# Chlamydomonas reinhardtii CHLRE_03g144967v5 AAA+ ATPase domain-containing protein

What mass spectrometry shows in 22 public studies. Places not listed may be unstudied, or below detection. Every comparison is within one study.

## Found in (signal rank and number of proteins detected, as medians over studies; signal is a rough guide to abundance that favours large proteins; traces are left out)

• cultured cells; no. 940 of 2600 (18 studies, middle half 670 to 1100)

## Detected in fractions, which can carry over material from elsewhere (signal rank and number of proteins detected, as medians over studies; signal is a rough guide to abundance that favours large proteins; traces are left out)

• cultured cells, mitochondria; no. 33 of 600 (1 study)
• cultured cells, thylakoid membranes; no. 180 of 1300 (1 study)
• cultured cells, nucleus; no. 110 of 460 (1 study)
• cultured cells, membranes; no. 330 of 1800 (1 study)
• cultured cells, thylakoids; no. 630 of 2200 (1 study)